**Metabolic enzymes in c-Myc-transformed versus immortalized human TIG-3 fibroblasts (panel part 1)**

Human TIG-3 fibroblasts immortalized with hTERT and SV40 large and small T antigens were further transformed by overexpressing the c-Myc transcription factor. Myc drives growth and biosynthetic gene programs. Selected metabolic enzymes were quantified by targeted MRM against heavy-isotope recombinant protein standards.

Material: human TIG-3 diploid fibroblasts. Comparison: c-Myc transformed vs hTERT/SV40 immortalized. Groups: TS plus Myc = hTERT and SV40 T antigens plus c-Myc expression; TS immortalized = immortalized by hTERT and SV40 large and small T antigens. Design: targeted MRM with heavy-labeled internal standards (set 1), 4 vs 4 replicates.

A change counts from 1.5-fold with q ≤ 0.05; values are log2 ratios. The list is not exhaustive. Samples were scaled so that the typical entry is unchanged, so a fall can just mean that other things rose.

Of 30 proteins tested, 2 were higher and 3 lower in “TS plus Myc” than in “TS immortalized”.

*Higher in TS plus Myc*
• Adenylate kinase 2, mitochondrial (AK2) — +0.6
• Bifunctional methylenetetrahydrofolate dehydrogenase/cyclohydrolase, mitochondrial (MTHFD2) — +0.6

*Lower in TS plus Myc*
• Mannose-1-phosphate guanylyltransferase regulatory subunit alpha (GMPPA) — -0.9
• Adenylate kinase isoenzyme 1 (AK1) — -0.8
• 2-oxoglutarate dehydrogenase complex component E1 (OGDH) — -0.8

MTHFD2, a mitochondrial folate-pathway enzyme and known Myc target, rises 1.5-fold, as does mitochondrial adenylate kinase AK2. The cytosolic isoform AK1, the TCA-cycle enzyme OGDH and GMPPA fall. The transformed cells are a single engineered line, so line-specific effects cannot be excluded.